Protein changes after stable Acly knockdown in mouse C3H10T1/2 cells (rows 1–193 of 386)

ATP-citrate lyase (ACLY) converts citrate exported from mitochondria into cytosolic acetyl-CoA. That acetyl-CoA feeds fatty acid and cholesterol synthesis and supplies acetyl groups for protein and histone acetylation. Mouse C3H10T1/2 mesenchymal cells, a model for brown fat precursors, were given stable lentiviral shRNAs against Acly, using two different hairpins. They were compared with control cells by label-free whole-cell proteomics. The study links ACLY loss to copper accumulation through a mechanism that runs against the usual account. Loss of this acetyl-CoA supplier increased NRF2 acetylation and nuclear entry. NRF2, normally a transcriptional activator, then repressed the copper chaperone gene Atox1, lowering ATOX1 levels.

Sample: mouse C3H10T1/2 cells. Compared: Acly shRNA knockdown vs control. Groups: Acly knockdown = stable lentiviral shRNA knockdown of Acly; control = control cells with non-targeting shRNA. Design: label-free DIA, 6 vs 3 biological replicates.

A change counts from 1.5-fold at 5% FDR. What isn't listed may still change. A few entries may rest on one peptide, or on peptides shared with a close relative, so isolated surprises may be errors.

Of 6918 proteins compared, 211 were higher and 175 lower in “Acly knockdown” than in “control”.

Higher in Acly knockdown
Gene	Protein name	Factor
Cdca7	Cell division cycle-associated protein 7	10x
Plin2	Perilipin-2	5.8x
Odc1	Ornithine decarboxylase	5.5x
Smoc2	SPARC-related modular calcium-binding protein 2	5.3x
Cryab	Alpha-crystallin B chain	5x
Hmgcr	3-hydroxy-3-methylglutaryl-coenzyme A reductase	5x
Ninl	Ninein-like protein	4.8x
Sh3tc2	SH3 domain and tetratricopeptide repeat-containing protein 2	4.6x
Dynlt3	Dynein light chain Tctex-type 3	4x
Rlim	E3 ubiquitin-protein ligase RLIM	3.6x
Zfand5	AN1-type zinc finger protein 5	3.6x
Tcf19	Transcription factor 19-like protein	3.6x
Lrp6/Lrp5	Low-density lipoprotein receptor-related protein 6	3.6x
Ctsf	Cathepsin F	3.4x
Trim44	Tripartite motif-containing protein 44	3.2x
Glcci1	Glucocorticoid-induced transcript 1 protein	3x
Kif26b	Kinesin-like protein KIF26B	2.9x
Rbbp8	DNA endonuclease RBBP8	2.9x
Foxm1	Forkhead box protein M1	2.8x
Tcaf1	TRPM8 channel-associated factor 1	2.8x
Cpe	Carboxypeptidase E	2.7x
Pimreg	Protein PIMREG	2.7x
Sparc	SPARC	2.7x
Itgb3bp	Centromere protein R	2.7x
Igfbp7	Insulin-like growth factor-binding protein 7	2.7x
Znf629	Zinc finger protein 629	2.6x
Klf13	Krueppel-like factor 13	2.6x
Mrfap1	MORF4 family-associated protein 1	2.6x
Znf667	Zinc finger protein 667	2.6x
Cracd	Capping protein-inhibiting regulator of actin dynamics	2.6x
Ctsl	Procathepsin L	2.5x
Suv39h1	Histone-lysine N-methyltransferase SUV39H1	2.5x
Efemp2	EGF-containing fibulin-like extracellular matrix protein 2	2.5x
Gmnn	Geminin	2.5x
Timp2	Metalloproteinase inhibitor 2	2.5x
Spdl1	Protein Spindly	2.4x
Idi1	Isopentenyl-diphosphate Delta-isomerase 1	2.4x
Cchcr1	Coiled-coil alpha-helical rod protein 1	2.4x
Slc25a39	Mitochondrial glutathione transporter SLC25A39	2.4x
Clstn1	Calsyntenin-1	2.3x
Cst3	Cystatin-C	2.3x
Mmab	Corrinoid adenosyltransferase MMAB	2.3x
Pdlim1	PDZ and LIM domain protein 1	2.3x
Incenp	Inner centromere protein	2.3x
Q9CQ90	Uncharacterized protein C9orf85 homolog	2.2x
Cdca5	Sororin	2.2x
Acad10	Acyl-CoA dehydrogenase family member 10	2.2x
Tceanc2	Transcription elongation factor A N-terminal and central domain-containing protein 2	2.2x
Chchd2	Coiled-coil-helix-coiled-coil-helix domain-containing protein 2	2.2x
Os9	Protein OS-9	2.2x
Znf219	Zinc finger protein 219	2.2x
Tacc3	Transforming acidic coiled-coil-containing protein 3	2.1x
Cp	Ceruloplasmin	2.1x
Fam111a	Serine protease FAM111A	2.1x
Hspg2	Basement membrane-specific heparan sulfate proteoglycan core protein	2.1x
Mlf2	Myeloid leukemia factor 2	2.1x
Hmox1	Heme oxygenase 1	2.1x
Sgo1	Shugoshin 1	2x
Cuedc2	CUE domain-containing protein 2	2x
Thbs1	Thrombospondin-1	2x
Arl2bp	ADP-ribosylation factor-like protein 2-binding protein	2x
Brca1	Breast cancer type 1 susceptibility protein homolog	2x
Sdccag8	Serologically defined colon cancer antigen 8 homolog	2x
Brd8	Bromodomain-containing protein 8	2x
Ccdc102a	Coiled-coil domain-containing protein 102A	2x
Kcnc4	Voltage-gated potassium channel KCNC4	2x
Prelid1	PRELI domain-containing protein 1, mitochondrial	2x
Pcyt2	Ethanolamine-phosphate cytidylyltransferase	2x
Lox	Protein-lysine 6-oxidase	2x
Znf319	Zinc finger protein 319	2x
Swi5	DNA repair protein SWI5 homolog	2x
Fn1	Fibronectin	1.9x
Cyb5b	Cytochrome b5 type B	1.9x
Fiz1	Flt3-interacting zinc finger protein 1	1.9x
Q80WR5	UPF0688 protein C1orf174 homolog	1.9x
Morf4l1	Mortality factor 4-like protein 1	1.9x
Dynlt1	Dynein light chain Tctex-type 1	1.9x
Nusap1	Nucleolar and spindle-associated protein 1	1.9x
Gcsh	Glycine cleavage system H protein, mitochondrial	1.9x
Col5a1	Collagen alpha-1(V) chain	1.9x
Gapdhs	Glyceraldehyde-3-phosphate dehydrogenase, testis-specific	1.9x
Dtl	Denticleless protein homolog	1.9x
Tpx2	Targeting protein for Xklp2	1.9x
Gpatch8	G patch domain-containing protein 8	1.9x
Ccn2	CCN family member 2	1.9x
Dcaf7	DDB1- and CUL4-associated factor 7	1.9x
Mki67	Proliferation marker protein Ki-67	1.9x
Il1rl1	Interleukin-1 receptor-like 1	1.9x
Cdca8	Borealin	1.9x
Terf2ip	Telomeric repeat-binding factor 2-interacting protein 1	1.9x
Cenpe	Centromere-associated protein E	1.9x
Sod3	Extracellular superoxide dismutase [Cu-Zn]	1.9x
Ewsr1	RNA-binding protein EWS	1.9x
Ltbp2	Latent-transforming growth factor beta-binding protein 2	1.9x

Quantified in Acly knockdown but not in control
Symbol	Protein	Replicates detected
Znf410	Zinc finger protein 410	6/6
Cby1	Protein chibby homolog 1	6/6
Mras	Ras-related protein M-Ras	6/6
Abhd2	Monoacylglycerol lipase ABHD2	6/6

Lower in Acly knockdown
Symbol	Protein name	Factor
Ifi44	Interferon-induced protein 44	24x
Cmpk2	UMP-CMP kinase 2, mitochondrial	10x
Irgm2	Immunity-related GTPase family M protein 2	10x
Acly	ATP-citrate synthase	9.7x
Gsdmd	Gasdermin-D	9x
Oas1a	2'-5'-oligoadenylate synthase 1A	8.9x
Bst2	Bone marrow stromal antigen 2	8.7x
Oas2	2'-5'-oligoadenylate synthase 2	8.3x
Isoc2a	Isochorismatase domain-containing protein 2A	7.9x
Parp14	Protein mono-ADP-ribosyltransferase PARP14	6.3x
Oasl2	2'-5'-oligoadenylate synthase-like protein 2	6.2x
Anpep	Aminopeptidase N	5.8x
Gvin1	Interferon-induced very large GTPase 1	5.6x
Rnf213	E3 ubiquitin-protein ligase RNF213	5.6x
Ifit2	Interferon-induced protein with tetratricopeptide repeats 2	5.5x
Stat1	Signal transducer and activator of transcription 1	5.3x
Ttyh2	Protein tweety homolog 2	5.1x
Tgtp2/Tgtp1	T-cell-specific guanine nucleotide triphosphate-binding protein 2	4.9x
Casp7	Caspase-7	4.7x
Hsd11b1	11-beta-hydroxysteroid dehydrogenase 1	4.6x
Oas3	2'-5'-oligoadenylate synthase 3	4.4x
Ube2l6	Ubiquitin/ISG15-conjugating enzyme E2 L6	4.3x
Tap2	Antigen peptide transporter 2	4.2x
Gng10	Guanine nucleotide-binding protein G(I)/G(S)/G(O) subunit gamma-10	4.2x
Tap1	Antigen peptide transporter 1	4.1x
Helz2	3'-5' exoribonuclease HELZ2	4x
Samd9l	Sterile alpha motif domain-containing protein 9-like	3.9x
Ugt1a7	UDP-glucuronosyltransferase 1A7	3.8x
Aldh3b1	Aldehyde dehydrogenase family 3 member B1	3.7x
Crip2	Cysteine-rich protein 2	3.6x
Tor3a	Torsin-3A	3.3x
Fkbp11	Peptidyl-prolyl cis-trans isomerase FKBP11	3.3x
Gda	Guanine deaminase	3.3x
Ifitm2/Ifitm3	Interferon-induced transmembrane protein 2	3.2x
Egfr	Epidermal growth factor receptor	3.2x
Emb	Embigin	3.2x
Ptgis	Prostacyclin synthase	3.2x
Plcg2	1-phosphatidylinositol 4,5-bisphosphate phosphodiesterase gamma-2	3.1x
Ptpn6	Tyrosine-protein phosphatase non-receptor type 6	3.1x
Akr1c13	Aldo-keto reductase family 1 member C13	3x
Nynrin	Protein NYNRIN	3x
Mov10	Putative helicase MOV-10	2.8x
Arl6ip1	ADP-ribosylation factor-like protein 6-interacting protein 1	2.8x
Ifi204	Interferon-activable protein 204	2.7x
Map2k6	Dual specificity mitogen-activated protein kinase kinase 6	2.7x
Adar	Double-stranded RNA-specific adenosine deaminase	2.7x
Gpr39	G-protein coupled receptor 39	2.7x
Tmem45a	Transmembrane protein 45A	2.6x
Eif2ak2	Interferon-induced, double-stranded RNA-activated protein kinase	2.6x
Slc1a6/Slc1a3	Excitatory amino acid transporter 4	2.6x
Gch1	GTP cyclohydrolase 1	2.5x
Pdzrn3	E3 ubiquitin-protein ligase PDZRN3	2.5x
Mndal/Ifi211/Ifi205a	Myeloid cell nuclear differentiation antigen-like protein	2.4x
Skt	Sickle tail protein	2.4x
Alg3	Dol-P-Man:Man(5)GlcNAc(2)-PP-Dol alpha-1,3-mannosyltransferase	2.4x
Mitd1	MIT domain-containing protein 1	2.3x
Kif14	Kinesin-like protein KIF14	2.3x
Cd14	Monocyte differentiation antigen CD14	2.3x
Nnmt	Nicotinamide N-methyltransferase	2.3x
Camk1d	Calcium/calmodulin-dependent protein kinase type 1D	2.2x
Serpinb1a	Leukocyte elastase inhibitor A	2.2x
Parp12	Protein mono-ADP-ribosyltransferase PARP12	2.2x
Fam110c	Protein FAM110C	2.2x
Tm4sf1	Transmembrane 4 L6 family member 1	2.2x
Ipo4	Importin-4	2.1x
Ptgs1	Prostaglandin G/H synthase 1	2.1x
Dennd2b	DENN domain-containing protein 2B	2.1x
Pfkfb4	6-phosphofructo-2-kinase/fructose-2,6-bisphosphatase 4	2.1x
Cab39l	Calcium-binding protein 39-like	2.1x
Lipa	Lysosomal acid lipase/cholesteryl ester hydrolase	2x
Cdk18	Cyclin-dependent kinase 18	2x
Tagln2	Transgelin-2	2x
Cand2	Cullin-associated NEDD8-dissociated protein 2	2x
Renbp	N-acylglucosamine 2-epimerase	2x
Cavin2	Caveolae-associated protein 2	2x
Ptx3	Pentraxin-related protein PTX3	2x
Sqor	Sulfide:quinone oxidoreductase, mitochondrial	2x
Ehd4/Ehd3	EH domain-containing protein 4	2x
Inip	SOSS complex subunit C	2x
Skic3	Superkiller complex protein 3	1.9x
Ascc3	Activating signal cointegrator 1 complex subunit 3	1.9x
Dnm1	Dynamin-1	1.9x
Stxbp2	Syntaxin-binding protein 2	1.9x
Erap1	Endoplasmic reticulum aminopeptidase 1	1.9x
Tbcd	Tubulin-specific chaperone D	1.9x
Epg5	Ectopic P granules protein 5 homolog	1.9x
Grhpr	Glyoxylate reductase/hydroxypyruvate reductase	1.9x
Ndst1	Bifunctional heparan sulfate N-deacetylase/N-sulfotransferase 1	1.9x
Pck2	Phosphoenolpyruvate carboxykinase [GTP], mitochondrial	1.8x
Cxadr	Coxsackievirus and adenovirus receptor homolog	1.8x
Ndufs6	NADH dehydrogenase [ubiquinone] iron-sulfur protein 6, mitochondrial	1.8x
Copz2	Coatomer subunit zeta-2	1.8x
Xpo4	Exportin-4	1.8x
Echdc2	Enoyl-CoA hydratase domain-containing protein 2, mitochondrial	1.8x

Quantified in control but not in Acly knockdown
Symbol	Protein	Replicates detected
Mylk	Myosin light chain kinase, smooth muscle	3/3

ACLY itself falls about tenfold. HMG-CoA reductase (Hmgcr) rises, in line with a sterol feedback response when cytosolic acetyl-CoA for cholesterol synthesis becomes scarce, and perilipin-2 also rises. A broad set of interferon-stimulated proteins is lower in the knockdown cells, including Ifi44, Oas1a, Oas2, Oas3, Stat1, Bst2, Irgm2 and Ifit2. Several proliferation proteins such as Cdca7, Foxm1 and Tacc3 are higher. Both knockdowns are stably selected lines, so some differences may reflect line derivation or off-target effects rather than ACLY loss alone.